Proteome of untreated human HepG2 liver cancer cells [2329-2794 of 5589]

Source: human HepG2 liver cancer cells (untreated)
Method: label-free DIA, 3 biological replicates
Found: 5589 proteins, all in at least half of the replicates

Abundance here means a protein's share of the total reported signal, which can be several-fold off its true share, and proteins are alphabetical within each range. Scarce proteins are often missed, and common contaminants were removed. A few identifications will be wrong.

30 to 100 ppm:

AAMP
AATF
ACACB/ACACA
ACOT9
ACSF3
ACSS2
ACVR1
ADD1
AGFG1
AGL
AGPAT5
AGPS
AGR2
AIG1
ANXA2
AP2A2
APH1A
APOL4
ARFGEF2
ARHGAP1
ARHGAP17
ARL2BP
ARL5B
ARL6IP4
ARMC1
ARPC3
ARPC5
ARSB
ASCC3
ATAD2
ATP6AP1
ATP6V1C1
ATPAF1
B4GAT1
BABAM2
BANF1
BAZ1B
BCKDHB
BOLA2
BRD4
BTF3L4
C2
C8orf82
CA9
CASP3
CCDC124
CCDC6
CCS
CDC42BPB
CDK11B/CDK11A
CDK12
CDK6
CDKAL1
CDV3
CEP131
CEPT1
CERS4
CFB
CHAF1B
CHCHD6
CHMP6
CIAO1
CISD1
CKB
CLCC1
CLCN7
CLDN1
CLMN
CLPTM1L
CMTR1
COA3
COA7
COG2
COG4
COMTD1
COPS2
COPS4
COPS5
CORO1B
COX11
COX15
CPD
CRKL
CRTAP
CSNK1A1
CSTF1
CSTF2/CSTF2T
CUL7
CYBC1
DAAM1
DBNL
DBT
DCAF8
DCAKD
DCK
DCP1A
DCPS
DCUN1D1
DDAH1
DDB2
DDI2
DDX10
DDX24
DDX49
DDX51
DECR2
DEGS1
DERL1
DHODH
DHRS1
DHX16
DHX37
DIMT1
DNAJC2
DNAJC5
DNM1L
DNMT3A
DPF2
DPM3
DYNLRB1
DYNLT1
EARS2
ECE1
EIF2B1
ELMOD2
ELOVL1
EMC3
EMC4
EMC8
ENOPH1
ENSEMBL:ENSBTAP00000018574
EPB41L5
ERAP1
ERBB3
ERCC3
EXOC3
EXOSC9
FAHD1
FAHD2A
FAM120B
FAM133B
FAM50A
FAM8A1
FBXO22
FBXO7
FIS1
FMNL2
FUCA1
GAPVD1
GATAD1
GDF15
GGH
GIPC1
GIPC2
GLO1
GLYCTK
GMPR2
GNAQ
GNPAT
GNPNAT1
GPAA1
GPAT3
GPC6
GPR89A/GPR89B
GRB2
GTF3C1
GTF3C2
GTF3C4
GTF3C5
GTPBP10
HACL1
HAX1
HCFC1
HDAC3
HEBP2
HECTD1
HEPACAM
HEXIM1
HMGCR
HSD17B8
HSD3B7
IFT25
IGBP1
IGF2
IMP3
INF2
IRF2BP2
ITM2B
JMJD6
KDELR2
KEAP1
KGD4
KIF21A
KIF23
KLC4
KPNA1
KPNA6
LARP4
LARP7
LGALS8
LGMN
LIG3
LIN28B
LMAN2L
LMF2
LNPK
LPP
LRRC40
MACF1
MAN2B1
MAP1B
MAP2K1
MAP2K6
MARS2
MCAM
MCAT
MCMBP
MCTS1
MCU
METTL16
MFF
MGAT2
MICU2
MMGT1
MON1B
MORC2
MRE11
MRPL30
MRPL41
MRPL49
MRPS2
MRPS25
MRPS33
MRPS7
MT-CO1
MT-CO2
MTAP
MTARC1
MTHFS
MTPAP
MUC5AC
MYG1
MYH14
MYLK
MYO6
NBAS
NCAPD2
NDUFA6
NDUFA9
NDUFAF3
NDUFB11
NDUFB6
NELFB
NELFE
NFXL1
NID1
NIPSNAP3A
NKD1
NOL10
NRDC
NRM
NT5C3A
NUBP2
NUCKS1
NUDCD1
NUP37
NXF1
NXN
OPA3
OPLAH
OXCT1
OXSM
PARD3
PCID2
PCK1
PCM1
PDCL3
PDE6D
PDF
PDHX
PDS5A
PDS5B
PEX11B
PFN2
PGM2
PHYH
PIP4P1
PISD
PKP3
PLBD2
PLD3
PLK1
PLPP3
PMM2
POFUT2
POGLUT1
POLR1E
POLR2C
POLR3D
POP1
PPCS
PPID
PPIL4
PPME1
PPOX
PPP1CB
PPP1R12A
PPP1R8
PPP4R2
PRP4K
PRPF3
PSIP1
PTGR1
PUM1
RAB13
RAB17
RAB33B
RAB3GAP1
RAB3GAP2
RAB43
RAB5B
RAB9A
RABL6
RAVER2
RBBP5
RBBP6
RBFOX2
RBM17
RBM19
RBM34
RBMS1
RCC2
RDH10
RELL1
RFC4
RHOB
RHOT1
RIC8A
RIF1
RNF213
RNF40
RO60
RPLP2
RPP25L
RPRD1B
RPS19BP1
RPTOR
RPUSD3
RRP7A
RRP8
RTCA
SBDS
SCRN1
SDC4
SDF4
SEC24B
SERPINF1
SF3B4
SFT2D3
SFXN2
SFXN3
SGTA
SHTN1
SLC25A20
SLC33A1
SLC35F6
SLC37A4
SLC38A3
SLC44A1
SLC4A1AP
SMARCC2
SMARCD2
SMC4
SMC6
SMCHD1
SNX4
SOAT1
SPG7
SPTLC2
SPTLC3
SREK1
ST6GAL1
STAMBP
STEAP3
STK25/STK26
STMN1
SURF1
SURF6
SYNJ2BP
SYVN1
TAGLN
TARS2
TARS3/TARS1
TBC1D24
TBC1D4
TERF2
TERF2IP
TES
TFIP11
THNSL1
THOC3
THOC5
THOP1
TIAL1
TIGAR
TIMM21
TK1
TM7SF2
TM7SF3
TMED1
TMEM126A
TMEM131
TMEM205
TMEM230
TMEM263
TMEM30A
TMEM38B
TMEM45B
TMEM50A
TMEM50B
TMEM87B
TNFRSF10B
TNPO3
TOLLIP
TPM4
TRAM2
TRIM33
TRMT11
TRMT1L
TSPAN7
TSPAN9
TSR1
TTC38
TXNL4A
TYMS
UBA3
UBA6
UBE2O
UCHL3
UMPS
UQCR10
UQCRH
USP10
USP9X
UTP20
UTP25
UXS1
VAC14
VAMP3
VPS35L
VPS4A
VTI1A
WARS2
WDR26
WDR33
WIZ
YLPM1
YTHDF3
YY1
ZC3H11A
ZC3H14
ZCCHC17
ZFPL1
ZMYM3
ZMYND8
ZRANB2